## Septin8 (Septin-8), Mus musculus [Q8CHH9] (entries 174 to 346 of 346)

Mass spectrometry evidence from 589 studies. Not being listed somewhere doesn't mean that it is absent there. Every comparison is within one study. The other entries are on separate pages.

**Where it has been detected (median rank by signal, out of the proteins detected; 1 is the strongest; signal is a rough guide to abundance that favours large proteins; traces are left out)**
• MPC3 cells  rank 1500 of 2500 (1 study)
• ileum  rank 2300 of 6100 (1 study)
• bone marrow-derived macrophages  rank 1900 of 4300 (10 studies, middle half 1600 to 2100)
• pancreatic ductal adenocarcinoma xenograft (Homo sapiens with Mus musculus)  rank 1600 of 2800 (1 study)
• skeletal muscle  rank 1800 of 3800 (7 studies, 1200 to 3200)
• lung fibroblasts  rank 2500 of 7100 (1 study)
• prostate  rank 1700 of 3100 (2 studies, 1300 to 2100)
• blastocyst  rank 2000 of 4400 (3 studies, 1400 to 2300)
• neural stem cells  rank 2500 of 6500 (2 studies, 550 to 4500)
• kidney medullary cells  rank 2000 of 4200 (1 study)
• immortalized macrophages  rank 1800 of 3400 (2 studies, 1100 to 2600)
• LM3 cells  rank 2400 of 5800 (1 study)
• liver-recruited macrophages  rank 2200 of 4600 (1 study)
• C2C12 myotubes  rank 2000 of 3700 (4 studies, 1400 to 2300)
• somites  rank 2800 of 7500 (1 study)
• GT1-7 cells  rank 2000 of 3700 (1 study)
• calvaria  rank 2300 of 4600 (1 study)
• B16-F10 cells  rank 2900 of 7400 (1 study)
• alveolar macrophages  rank 2200 of 4000 (1 study)
• cardiomyocytes  rank 2600 of 5800 (2 studies, 1500 to 3700)
• peritoneal macrophages  rank 2900 of 6800 (1 study)
• granulosa cells  rank 2000 of 3200 (1 study)
• muscle-tendon junction  rank 2100 of 3400 (1 study)
• cortical neurons  rank 2700 of 5500 (5 studies, 870 to 4200)
• blood basophils  rank 2200 of 3700 (1 study)
• intestinal crypts  rank 2200 of 3800 (2 studies, 1700 to 2800)
• fibroblasts  rank 3000 of 6400 (2 studies)
• jejunum  rank 3300 of 7600 (2 studies, 3100 to 3400)
• intestinal epithelial cells  rank 3200 of 7300 (1 study)
• testis  rank 3500 of 8400 (3 studies, 1900 to 4000)
• J774A.1 cells  rank 3000 of 5900 (1 study)
• immortalized bone marrow-derived macrophages  rank 2700 of 4800 (4 studies, 1400 to 3700)
• embryonic cerebral cortex  rank 3100 of 6200 (2 studies, 2700 to 3400)
• pancreatic epithelial cells  rank 2900 of 5400 (1 study)
• Th2 cells  rank 3300 of 7200 (2 studies, 2400 to 4300)
• pancreas  rank 3400 of 7400 (2 studies, 2900 to 3900)
• liver  rank 3000 of 5700 (44 studies, middle half 2600 to 3400)
• neural progenitor cells  rank 2700 of 4300 (2 studies, 1300 to 4000)
• MIN6 cells  rank 3800 of 8300 (1 study)
• thymus  rank 3700 of 7900 (2 studies, 3600 to 3800)
• IMG microglial cells  rank 3700 of 7700 (2 studies, 3600 to 3700)
• preosteoclasts  rank 3200 of 5600 (1 study)
• kidney tubules  rank 3400 of 6600 (1 study)
• sublingual gland  rank 2600 of 3900 (1 study)
• neuroblastoma tumor  rank 3900 of 8200 (2 studies, 2400 to 5300)
• γδT17 cells  rank 3300 of 6100 (1 study)
• preMegE bone marrow progenitors  rank 2800 of 4200 (1 study)
• submandibular gland  rank 2700 of 3900 (1 study)
• embryonic stem cells  rank 3500 of 6500 (6 studies, 1300 to 4200)
• RAW264.7 cells  rank 3100 of 4900 (1 study)
• CD4+ T cells  rank 3600 of 6100 (3 studies, 2500 to 5200)
• blood progenitor cells  rank 4300 of 8300 (1 study)
• neocortex  rank 3400 of 5100 (1 study)
• embryo head  rank 4100 of 7400 (1 study)
• CGR8 cells  rank 3900 of 6000 (1 study)
• colon epithelial cells  rank 4200 of 6800 (3 studies, 1900 to 4300)
• spermatogonia  rank 4500 of 7300 (1 study)
• colon epithelium (Mus musculus with Citrobacter rodentium)  rank 4300 of 6300 (1 study)
• spermatocytes  rank 4700 of 7000 (1 study)
• mammary xenograft tumor (Homo sapiens with Mus musculus)  rank 5100 of 8100 (1 study)

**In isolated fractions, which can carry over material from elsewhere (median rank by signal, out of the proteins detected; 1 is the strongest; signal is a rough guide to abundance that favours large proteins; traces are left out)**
• brain and spinal cord, myelin  rank 54 of 4400 (1 study)
• cerebral cortex, synaptosomes  rank 170 of 8100 (1 study)
• brain, synaptoneurosomes  rank 170 of 4300 (1 study)
• forebrain, integral membranes  rank 130 of 1900 (1 study)
• cerebellum, synaptic membranes  rank 170 of 3000 (1 study)
• striatum, synaptosomes  rank 310 of 7800 (1 study)
• brain, myelin  rank 90 of 640 (5 studies, 44 to 97)
• hippocampus, synaptic membranes  rank 210 of 2900 (1 study)
• brain, synaptosomes  rank 170 of 1800 (1 study)
• cerebral cortex, synaptoneurosomes  rank 290 of 5500 (2 studies, 200 to 380)
• lung, nuclear extract  rank 370 of 7400 (1 study)
• prefrontal cortex, synaptic membranes  rank 240 of 3100 (1 study)
• brain, membranes  rank 280 of 3900 (3 studies, 260 to 320)
• spinal cord, insoluble fraction  rank 300 of 3800 (1 study)
• hippocampus, P2 membrane fraction  rank 270 of 2900 (1 study)
• striatum, synaptic membranes  rank 270 of 2700 (2 studies, 270 to 280)
• hippocampus, FACS-sorted mossy fiber synaptosomes  rank 270 of 2400 (1 study)
• striatum synaptosomes, synaptosomes  rank 280 of 2500 (1 study)
• cerebral cortex, cytosol  rank 530 of 8200 (1 study)
• frontal cortex, synaptosomes  rank 310 of 2800 (1 study)
• synaptosomes  rank 310 of 2300 (2 studies, 280 to 340)
• hippocampus, cytosol  rank 610 of 7800 (1 study)
• brain, synaptic vesicles  rank 390 of 3100 (1 study)
• hippocampus, synaptosomes  rank 400 of 3100 (4 studies, 200 to 670)
• brain, extracellular vesicles  rank 430 of 2900 (2 studies, 420 to 450)
• cerebral cortex, synaptic fraction  rank 330 of 1700 (1 study)
• brain, mitochondria  rank 470 of 2700 (2 studies, 460 to 490)
• GT1-7 cells, mitochondria  rank 540 of 3400 (1 study)
• cortical neurons, membranes  rank 400 of 1900 (1 study)
• cultured cancer cell lines, extracellular vesicles  rank 350 of 1400 (1 study)
• inferior colliculus, synaptosome-enriched P2 fraction  rank 680 of 4700 (1 study)
• lung, extracellular vesicles  rank 620 of 2600 (1 study)
• brain endothelial cells, extracellular vesicles  rank 860 of 4900 (1 study)
• bone marrow-derived dendritic cells, phagosomes  rank 620 of 2300 (1 study)
• cortical cultures, culture medium  rank 660 of 2500 (1 study)
• tail tendon, soluble fraction  rank 730 of 2600 (1 study)
• brown adipocytes, mitochondria  rank 820 of 3200 (1 study)
• retina, membranes  rank 960 of 4200 (1 study)
• GT1-7 cells, light organelle pellet  rank 930 of 3500 (1 study)
• retina outer nuclear layer, outer nuclear layer  rank 910 of 3200 (1 study)
• mesothelial cells, membranes  rank 1800 of 6000 (1 study)
• kidney, nuclear extract  rank 1900 of 7200 (1 study)
• gonadal white adipocytes, culture medium  rank 2000 of 6900 (1 study)
• brain microvessels, microvascular fragments  rank 2300 of 9100 (1 study)
• C2C12 cells, cytoplasm  rank 2000 of 6900 (1 study)

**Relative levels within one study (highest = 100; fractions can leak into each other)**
• mesangial cells 100, glomerular endothelial cells 45, podocytes 3
• blastocyst 100, late 2-cell embryo 13, morula 9
• tendon 100, muscle-tendon junction 28, skeletal muscle 21
• brain 100, liver 38, kidney 32
• brain 100, lung 46, spleen 43, subcutaneous white adipose tissue 37, down to liver 12
• dorsal spinal cord 100, sciatic nerve 35, dorsal root ganglion 32, paw skin 27
• fractions of 4T1 cells: 2800 g pellet 100, large extracellular vesicles 69, small extracellular vesicles 30, blebbisomes 22, down to motile vesicles 9

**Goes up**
• brain of C57BL/6J mice; 4 weeks vs 1 week of age: 7.5-fold (n=9)
• interscapular brown adipose tissue of mice; high-fat diet vs normal chow diet: 1.6-fold (n=4)
• decellularized extracellular matrix of colon from mice; DSS colitis day 80 vs healthy: 2.7-fold (n=5)
• mouse E14Tg2a embryonic stem cells; 2iL to serum/LIF for 1 day vs 2iL: 1.6-fold (n=3)
• mouse E14Tg2a embryonic stem cells; PD0325901 only (CHIR99021 withdrawn) for 3 days vs 2iL: 1.6-fold (n=3)
• mouse EPP2 pancreatic cancer cells with doxycycline-induced Cas9; Ctu1 knockout vs control, both with 50 nM rapamycin: 1.6-fold (n=5)
• mouse EPP2 pancreatic cancer cells with doxycycline-induced Cas9; Elp3 knockout vs control, both with 50 nM rapamycin: 1.6-fold (n=5)
• mouse embryonic stem cell-derived gastruloids; 96 h vs 0 h: 1.7-fold (n=3)
• hearts of 26-day-old Bud23 fl/fl mice; Bud23 knockout (Mck-Cre) vs Cre-negative littermate control: 1.8-fold (n=3)
• heart tissue of mice; heterozygous Chchd10 mutant knock-in vs wild type: 1.3-fold (n=4)
• inguinal white adipose tissue of adult male C57BL/6J mice; high-fat diet-induced obesity vs chow-fed control: 1.6-fold (n=5)
• kidney of adult mice; unilateral ureteral obstruction vs sham operation: 34-fold (n=5)
• left ventricle of adult mice; high-fat diet, L-NAME and chronic hypoxia vs standard chow diet: 1.5-fold (n=5)
• liver of male C57BL/6 mice; CCl4 vs olive oil control: 1.3-fold (n=3)
• right ventricle of adult mice; high-fat diet, L-NAME and chronic hypoxia vs standard chow diet: 1.5-fold (n=4)
• right ventricle of adult mice; chronic hypoxia vs standard chow diet (normoxia): 1.6-fold (n=4)
• superior mesenteric artery of 14-week-old mice; smooth muscle-specific LRP1 knockout vs wild type: 1.6-fold (n=4)
• testis of 11-month-old male mice; human aromatase overexpression (AROM+) vs wild type: 3.4-fold (n=3)
• in vitro polarised CD4+ T cells from spleen and lymph nodes of mice; pathogenic Th2 (TSLP + anti-GITR) vs classical Th2 polarisation, in HDAC1 knockout cells: 1.8-fold (n=4)

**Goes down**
• FACS-sorted blood progenitor cells from mice; GATA-2 -77 enhancer mutant vs wild type: 1.7-fold (n=3)
• brain of mice; aged vs postnatal day 25: 1.8-fold (n=3)
• EpCAM+ colonic epithelial cells sorted from distal colon of C57BL/6 mice; CRM12 C. rodentium-attached cells (6 dpi) vs uninfected: 1.6-fold (n=3)
• mouse embryonic fibroblasts and early iPSC colonies during reprogramming with Yamanaka factors; CYLD-deficient vs wild-type, day 4 of reprogramming: 1.9-fold (n=3)
• mouse embryonic fibroblasts and early iPSC colonies during reprogramming with Yamanaka factors; day 3 vs day 0 of reprogramming, wild-type: 2.6-fold (n=3)
• mouse embryonic fibroblasts and early iPSC colonies during reprogramming with Yamanaka factors; day 3 vs day 0 of reprogramming, CYLD-deficient: 1.7-fold (n=3)
• mouse embryonic stem cells (E14TG2a) differentiated towards epiblast-like cells; 48 h of epiblast-like cell induction vs untreated: 2.6-fold (n=4)
• mouse embryonic stem cells (E14TG2a) differentiated towards epiblast-like cells; 72 h of epiblast-like cell induction vs untreated: 2.8-fold (n=4)
• mouse E14Tg2a embryonic stem cells; serum/LIF steady state vs 2iL ground state: 2.5-fold (n=3)
• mouse E14Tg2a embryonic stem cells; epiblast-like stem cells (72 h) vs 2iL ground state: 1.7-fold (n=3)
• mouse E14Tg2a embryonic stem cells; CHIR99021 only (PD0325901 withdrawn) for 1 day vs 2iL: 1.8-fold (n=3)
• epididymal visceral white adipose tissue of mice; 8 weeks high-fat diet vs 8 weeks regular chow: 1.7-fold (n=5)
• immortalized mouse macrophages (wild type); LPS (6 h) vs untreated: 1.8-fold (n=3)
• intestinal epithelial cells isolated from the colon of mice; wild-type Citrobacter rodentium infection vs uninfected: 1.8-fold (n=2)
• liver of female Lal-/- (lysosomal acid lipase-deficient) mice; lanifibranor (30 mg/kg, 21 days) vs vehicle: 1.8-fold (n=4)
• conditioned medium from ex vivo cultured perigonadal adipose tissue of adult male C57BL/6J mice; overfeeding-induced obesity vs ad libitum obesity: 1.6-fold (n=5)
• sorted male germ cells from mouse testis; zygotene vs leptotene spermatocytes: 2.3-fold (n=3)
• synaptic membrane fraction from striatum of mice; glutamatergic neuron-specific Fbxo7 knockout vs wild type: 2-fold (n=3)
• murine T cells; IRE1 knockout vs wild type: 1.9-fold (n=3)

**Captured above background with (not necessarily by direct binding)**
• immunoprecipitates from brain hemispheres of newborn (P0) mice; anti-MYT1L pull-down vs IgG control, in wild-type mice: quantified only in WT MYT1L IP (n=3)
• immunoprecipitates from brain hemispheres of newborn (P0) mice; anti-MYT1L pull-down vs IgG control, in heterozygous Myt1l mutant mice: quantified only in HET MYT1L IP (n=3)
• immunoprecipitates from brain hemispheres of newborn (P0) mice; anti-MYT1L pull-down vs IgG control, in homozygous Myt1l mutant mice: quantified only in HOM MYT1L IP (n=3)
• anti-FLAG pull-downs from Atg7 knockout mouse embryonic fibroblasts; ATG7(1) pull-down vs empty vector pull-down: 2-fold (n=3)
• anti-FLAG pull-downs from Atg7 knockout mouse embryonic fibroblasts; ATG7(2) pull-down vs empty vector pull-down: 4-fold (n=3)

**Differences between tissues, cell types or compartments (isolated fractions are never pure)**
• extracellular vesicles from mouse 4T1 breast cancer cells; MoVes vs small EVs: 2.7-fold lower (n=3)
• extracellular vesicles from mouse 4T1 breast cancer cells; MoVes vs large EVs: 8-fold lower (n=3)
• Mus musculus; brain capillary fraction vs whole brain lysate: 1.8-fold higher (n=4)
• Mus musculus; isolated brain endothelial cells vs full brain tissue: 2.8-fold lower (n=4)
• Mus musculus; GFP-positive interneurons vs GFP-negative cells, both from sham mice: 7.6-fold higher (n=6)
• Mus musculus; dorsal spinal cord vs dorsal root ganglia: 3.1-fold higher (n=6)
• Mus musculus; kidney vs brain: 3.2-fold lower (n=2)
• Mus musculus nuclear extract; kidney vs liver, ZT10: 1.6-fold higher (n=3)
• Mus musculus; liver vs brain: 2.6-fold lower (n=2)
• Mus musculus nuclear extract; lung vs liver, ZT7: 9.4-fold higher (n=3)
• Mus musculus nuclear extract; lung vs liver, ZT10: 11-fold higher (n=3)
• Mus musculus; mesangial cells vs endothelial cells: 2.2-fold higher (n=5)
• Mus musculus; podocytes vs endothelial cells: 14-fold lower (n=5)
• Mus musculus; preCFU-E vs preMegE, both wild type: 3.6-fold higher (n=3)
• Mus musculus; outer nuclear layer vs photoreceptor segments, in control mice: 4.4-fold higher (n=6)
• soleus muscle of mice, dissected into parts; tendon vs central muscle: 5-fold higher (n=4)
• soleus muscle of mice, dissected into parts; tendon vs muscle-tendon junction: 3.1-fold higher (n=4)

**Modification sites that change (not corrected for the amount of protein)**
• S20 phosphorylation (Q8CHH9): ULK1/ULK2 double knockout mouse embryonic fibroblasts; HBSS starvation (1 h) vs fed DMEM, in ULK1-re-expressing cells: 1.9-fold higher (n=5)